PF3D7_1419600, Uncharacterized protein, Plasmodium falciparum

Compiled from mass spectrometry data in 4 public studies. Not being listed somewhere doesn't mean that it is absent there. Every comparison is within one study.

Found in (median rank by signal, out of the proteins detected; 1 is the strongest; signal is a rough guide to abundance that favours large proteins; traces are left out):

• cultured cells; no. 2200 of 3800 (2 studies, 2000 to 2400)
• gametocytes; no. 2400 of 4300 (1 study)
• asexual blood stage (Plasmodium falciparum with Homo sapiens); no. 3900 of 5900 (1 study)

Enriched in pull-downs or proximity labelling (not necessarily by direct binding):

• streptavidin pull-downs from Plasmodium falciparum PfPhIL1-BirA-GFP blood-stage parasites vs streptavidin pull-downs from Plasmodium falciparum 3D7 blood-stage parasites | PhIL1-BirA-GFP with biotin vs wild-type 3D7 with biotin | 9.9-fold (n=2)